AcCoAS (Acetyl-coenzyme A synthetase), Drosophila melanogaster [Q9VP61]

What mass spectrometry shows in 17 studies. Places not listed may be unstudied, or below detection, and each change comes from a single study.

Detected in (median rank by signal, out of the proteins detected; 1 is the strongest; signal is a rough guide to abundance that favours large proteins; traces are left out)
• head [#220 of 4600 (4 studies, 48 to 470)]
• prepupa [#330 of 6900 (1 study)]
• larva [#470 of 5100 (2 studies)]
• flight muscle [#390 of 2200 (1 study)]
• whole body [#520 of 3100 (3 studies, 500 to 900)]
• midgut [#550 of 1900 (2 studies, 470 to 630)]
• male accessory gland [#850 of 1500 (1 study)]
• testis [#2900 of 5700 (1 study)]
• S2R+ cells [#2700 of 4200 (1 study)]

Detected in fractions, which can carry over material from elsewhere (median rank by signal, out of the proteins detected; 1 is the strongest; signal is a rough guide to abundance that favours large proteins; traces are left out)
• brain, mitochondria [#140 of 2000 (1 study)]
• L2-4 cells, cytoplasm [#630 of 3300 (1 study)]
• L2-4 cells, membranes [#1000 of 3900 (1 study)]

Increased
• POLγ exonuclease-deficient mtDNA mutator vs tamas wild-type control — fat body of third instar Drosophila melanogaster larvae — 1.6× (n=4)
• salm knockdown vs wild type — indirect flight muscles of adult Drosophila melanogaster — 1.4× (n=2)
• Lsp2 knockdown vs control — Drosophila melanogaster prepupae — 2× (n=6)

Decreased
• 0 h RPF vs -4 h RPF — midguts of w1118 Drosophila melanogaster animals — 1.7× (n=4)
• +2 h RPF vs 0 h RPF — midguts of w1118 Drosophila melanogaster animals — 1.5× (n=4)
• Fl(2)d knockdown vs lacZ control knockdown — Drosophila S2R+ cells — 1.6× (n=4)
• Virilizer knockdown vs lacZ control knockdown — Drosophila S2R+ cells — 1.7× (n=4)

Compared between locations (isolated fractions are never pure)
• jump muscle vs flight muscle — Drosophila melanogaster — 1.4× higher (n=2)